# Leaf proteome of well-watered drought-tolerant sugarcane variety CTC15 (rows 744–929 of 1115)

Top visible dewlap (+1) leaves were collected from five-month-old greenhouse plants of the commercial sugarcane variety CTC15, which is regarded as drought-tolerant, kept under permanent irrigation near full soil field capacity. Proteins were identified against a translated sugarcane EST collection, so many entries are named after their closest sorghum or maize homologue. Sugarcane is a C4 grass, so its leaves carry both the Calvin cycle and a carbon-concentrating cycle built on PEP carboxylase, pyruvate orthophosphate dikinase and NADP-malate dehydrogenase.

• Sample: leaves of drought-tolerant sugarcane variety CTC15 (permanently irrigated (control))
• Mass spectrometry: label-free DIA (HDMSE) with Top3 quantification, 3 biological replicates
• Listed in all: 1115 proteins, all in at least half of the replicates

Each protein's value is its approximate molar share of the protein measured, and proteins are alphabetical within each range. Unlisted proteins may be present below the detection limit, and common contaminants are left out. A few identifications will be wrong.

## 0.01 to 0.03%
• SCACAM2044G06 – glycine-rich rna-binding protein 2
• SCACCL6010B12 – protein translocase subunit chloroplastic-like
• SCACLR1036D07 – hypothetical protein SORBIDRAFT_05g004140
• SCACLR1036F06 – hydroxymethylbutenyl 4-diphosphate synthase
• SCACLR1127B10 – 40s ribosomal protein s21-like
• SCAGHR1017F03 – ribulose-phosphate 3-epimerase
• SCAGLB1070B12 – crooked neck protein
• SCAGLR2033A08 – hypothetical protein SORBIDRAFT_07g009470
• SCAGRT2041G07 – dihydrolipoamide s-acetyltransferase
• SCBFFL5074C09 – alpha- -glucan-protein synthase 1
• SCBFLR1026E04 – glucose-6-phosphate 1-epimerase-like
• SCBFLR1083D11 – seryl-trna synthetase
• SCBFRT1064C08 – iron ascorbate-dependent oxidoreductase
• SCBFRT1070C04 – nadph hc toxin reductase
• SCBFRZ2050C06 – glutathione reductase
• SCBFST3133G05.b – uncharacterized protein LOC100275158 from Zea mays
• SCBGLR1082H03 – vacuolar atp synthase subunit g
• SCBGLR1098A04 – lsm sm-like protein family member
• SCCCCL1002A05.b – ubiquitin carboxyl-terminal hydrolase 6
• SCCCCL3001G11.b – 2-dehydro-3-deoxyphosphooctonate aldolase
• SCCCCL3002B12.b – hypothetical protein SORBIDRAFT_01g015200
• SCCCCL3003C02.b – aspr2 protein
• SCCCCL3080E11 – 3-hydroxyisobutyryl-coenzyme a hydrolase
• SCCCCL4001F10 – thylakoid lumenal protein chloroplastic-like
• SCCCCL4002F06 – tryptophan synthase alpha
• SCCCCL4004C09 – hypothetical protein SORBIDRAFT_03g006650
• SCCCCL4005C02 – eukaryotic translation initiation factor 2 gamma subunit
• SCCCCL4011E03
• SCCCCL6005C02 – eukaryotic translation initiation factor 2 alpha subunit
• SCCCFL1003H07 – auxin-induced protein pcnt115
• SCCCFL5093B04 – mar-binding filament-like protein 1-1-like
• SCCCLB1C03H03 – 4-diphosphocytidyl-2-c-methyl-d-erythritol kinase
• SCCCLR1001H04 – ubiquinol-cytochrome c reductase complex 14 kda protein
• SCCCLR1022D02 – vacuolar atpase subunit h protein
• SCCCLR1022D04
• SCCCLR1022E06 – 26s proteasome regulatory particle triple-a atpase subunit4
• SCCCLR1048A10 – 60 ribosomal protein l14
• SCCCLR1048F08 – 26s proteasome non-atpase regulatory subunit 14
• SCCCLR1066A08 – rh2 protein
• SCCCLR1067G06 – translocon tic40
• SCCCLR1069B09 – caffeoyl- 3-o-methyltransferase 1
• SCCCLR1069D03 – uncharacterized protein LOC100278826 from Zea mays
• SCCCLR1069E05 – fiber protein fb19
• SCCCLR1070D04 – pyruvate cytosolic isozyme
• SCCCLR1070G05
• SCCCLR1075E09 – heat shock protein 90
• SCCCLR1076D05 – nonspecific lipid-transfer protein 3 precursor
• SCCCLR1078C01 – rna binding protein
• SCCCLR1080G12 – pre-mrna-splicing factor 19
• SCCCLR1C01F03 – translational inhibitor protein
• SCCCLR1C05G02 – 3-ketoacyl- thiolase peroxisomal precursor
• SCCCLR1C06F07 – t-complex protein 1 subunit gamma
• SCCCLR1C07F11 – 60s ribosomal protein l32
• SCCCLR1C07G11 – eukaryotic initiation factor 4a
• SCCCLR1C10E12 – 60s ribosomal protein l7-1
• SCCCLR2001A06 – auxin-induced protein pcnt115
• SCCCLR2001H02 – ramosa 1 enhancer locus 2
• SCCCLR2002A05 – 40s ribosomal protein s16
• SCCCLR2002C01 – 40s ribosomal protein s9
• SCCCLR2002E05 – 60s ribosomal protein l7-2
• SCCCLR2004H11 – t-complex protein 1 theta chain
• SCCCLR2C02C11 – 60s ribosomal protein l38
• SCCCLR2C03D05 – superoxide dismutase 2
• SCCCRT1002F07
• SCCCRT1003G09 – isoform 1
• SCCCRT2001A05 – heme oxygenase-1
• SCCCRT2001A12 – uba and ubx domain-containing protein
• SCCCRT2002C02 – stem-specific protein tsjt1
• SCCCRZ1003A12 – ferritin- chloroplastic
• SCCCRZ1003B04 – rna-binding protein nova-1
• SCCCRZ1003G06 – atp synthase beta chain
• SCCCRZ1004C04 – hypothetical protein SORBIDRAFT_04g002640
• SCCCRZ1004C09 – 26s proteasome non-atpase regulatory subunit 13
• SCCCRZ1C01A05 – nls receptor
• SCCCRZ1C01D04 – t-complex protein 1 subunit beta
• SCCCRZ2001B06 – gtpase sar1
• SCCCRZ2002A07 – ras-related protein ric2
• SCCCRZ2002A08 – peptidyl-prolyl cis-trans isomerase
• SCCCRZ2002C11 – cytosolic factor-like protein
• SCCCRZ2002F09 – alpha-soluble nsf attachment protein
• SCCCRZ2C03F12 – tubulin alpha-3 chain
• SCCCSD1094H05 – cytochrome b5
• SCCCSD2092A12 – thylakoid membrane protein slr0575-like
• SCCCST2003F12 – bifunctional aspartokinase homoserine dehydrogenase
• SCCCST3006H01 – asparate aminotransferase
• SCEPAM1021H11 – hypothetical protein SORBIDRAFT_03g046910
• SCEPLR1030A12 – inner envelope membrane protein
• SCEPLR1051F04 – 50s ribosomal protein l31
• SCEQLB1063E01 – 60s ribosomal protein l6
• SCEQLR1050E07 – elongation factor 1-gamma 2
• SCEQRT1025E03 – cysteine proteinase inhibitor
• SCEQRT1028A02
• SCEQRT1033B09 – 2-oxoglutarate e1 subunit
• SCEQRT1033D02 – hydroxypyruvate reductase
• SCEQRT1033F03 – 26s proteasome non-atpase regulatory subunit 6
• SCEQRZ3091H04 – hypothetical protein SORBIDRAFT_04g034640
• SCEQSD2075C07 – pgr5-like protein chloroplastic-like
• SCEZAD1081F04 – class iii partial
• SCEZLB1012C10 – soluble inorganic pyrophosphatase
• SCEZLB1012H08 – actin-like protein 6a
• SCEZLB1013B06 – aspartic proteinase nepenthesin-1-like
• SCEZLR1031A01 – hypothetical protein SORBIDRAFT_04g022740
• SCEZLR1052C03 – sucrose synthase
• SCEZRZ1014D04 – pgr5-like protein chloroplastic-like
• SCEZRZ1016F10 – aldose reductase
• SCEZRZ3015E11 – basic endochitinase c precursor
• SCEZRZ3017A05 – dehydroascorbate reductase
• SCEZSD1080E02 – hypothetical protein SORBIDRAFT_09g028940
• SCJFHR1C01B11 – 30s ribosomal protein s5
• SCJFLR1017B11 – phenylalanine ammonia-lyase
• SCJFLR1074E06 – hypothetical protein SORBIDRAFT_07g024400
• SCJFRT2057C03 – aspartyl-trna synthetase
• SCJFRT2058G10 – thioredoxin-like protein 5
• SCJFRZ1007F10 – es43 protein
• SCJFRZ2025G07 – ankyrin repeat domain-containing protein 2
• SCJFRZ2026A04 – 2-c-methyl-d-erythritol 4-phosphate cytidyltransferase
• SCJFRZ2027F12 – probable 26s proteasome non-atpase regulatory subunit 7-like
• SCJFRZ3C07H07.b
• SCJLAM1061C04 – diaminopimelate decarboxylase
• SCJLAM1062A05 – gp protein
• SCJLFL3014H03 – hypothetical protein SORBIDRAFT_04g010390
• SCJLFL3015D04 – degp1
• SCJLLB2080E05 – thiol disulfide interchange protein txla
• SCJLLR1011C10 – aspartate aminotransferase
• SCJLLR1011F11 – hypothetical protein SORBIDRAFT_10g004260
• SCJLLR1054C04 – transcription factor apfi
• SCJLLR1107D07 – probable cinnamyl alcohol dehydrogenase 8c-like
• SCJLLR1107G02 – late-embryogenesis-abundant protein
• SCJLRT1022G04 – glutathione s-transferase zeta class
• SCJLRT2052C03 – xylulose kinase
• SCMCCL6053H01 – hypothetical protein SORBIDRAFT_09g021250
• SCMCLR1010F05 – rhodanese family
• SCMCST1051A03 – hypothetical protein SORBIDRAFT_06g028450
• SCMCST1055F02 – lysyl-trna synthetase
• SCQGLR1019C05 – sap domain containing expressed
• SCQGLR1062E09 – 26s proteasome non-atpase regulatory subunit 8
• SCQGLR1062F08
• SCQGLR1085E12 – kelch repeat containing protein
• SCQGLR2017A11 – small nuclear ribonucleoprotein sm d3
• SCQGLR2025D05 – 60s ribosomal protein l18a
• SCQSAM1032G05 – seed maturation-like protein
• SCQSLB1049A06 – cytochrome c oxidase subunit vb precursor
• SCQSLB1052B05 – af218356_1vacuolar h+-atpase catalytic subunit
• SCQSLR1040A11 – transposon protein
• SCQSRT1036D03 – pathogenesis-related protein 1
• SCQSRT2036A12 – monodehydroascorbate reductase
• SCQSST3115D10 – hypothetical protein SORBIDRAFT_02g007280
• SCRFLB1056D04 – thioredoxin h-type 5
• SCRFLR1012B11 – eukaryotic initiation factor 4f subunit p82-34 (eif- 4f p82-34)
• SCRFLR1034A11 – retinol dehydrogenase 12
• SCRFLR1034F01 – eukaryotic translation initiation factor 3 subunit 4
• SCRLAD1042E05 – hypothetical protein SORBIDRAFT_09g002740
• SCRLAD1105G02 – protein translocase subunit -like
• SCRLLR1038A10 – transaldolase 2
• SCRUFL1119D04.b – nadp-dependent oxidoreductase p2
• SCRUFL4021D08 – lachrymatory factor synthase
• SCRURT2010D12 – diaminopimelate epimerase
• SCRURZ3082D03 – peptidyl-prolyl cis-trans chloroplast precursor
• SCSBST3096H07 – isoflavone reductase irl
• SCSBST3098G08 – annexin p35
• SCSFAD1108A11 – heat-shock protein
• SCSFAD1125B02 – hypothetical protein SORBIDRAFT_04g008450
• SCSFLR2009H09 – cytosolic chaperonin delta-subunit
• SCSFRT2070G07 – 2-oxoacid-dependent oxidase
• SCSGHR1071C12 – quinone oxidoreductase
• SCSGHR1072F02 – peroxidase 70 precursor
• SCSGSB1006C01 – hypothetical protein SORBIDRAFT_03g042600
• SCUTLR1015G10
• SCUTLR2008B04 – 3-oxoacyl-synthase i
• SCUTLR2023A09 – cortical cell-delineating protein precursor
• SCUTSB1030A07 – thioredoxin-like 2
• SCUTST3092C10 – ankyrin repeat domain protein expressed
• SCVPCL6038H06 – heterogeneous nuclear ribonucleoprotein a3-like protein 2
• SCVPHR1095E09 – serine threonine kinase-like protein
• SCVPLB1016A09 – dihydrodipicolinate synthase 2
• SCVPLR2005B02 – thylakoid lumenal kda chloroplast precursor
• SCVPLR2012D11 – sucrose cleavage
• SCVPLR2012F11 – atp-citrate synthase
• SCVPRT2075E07 – c-1-tetrahydrofolate cytoplasmic
• SCVPRT2075G12 – glutamine synthetase
• SCVPRT2080E04 – 40s ribosomal protein
• SCVPRZ2035F03 – peroxidase 2-like
• SCVPRZ2035G01 – probable acetyltransferase nsi-like
• SCVPRZ2037B11 – dihydropyrimidine dehydrogenase
• SCVPRZ2038F11 – ribosomal protein s7
• SCVPRZ2039H03 – gamma-tocopherol methyltransferase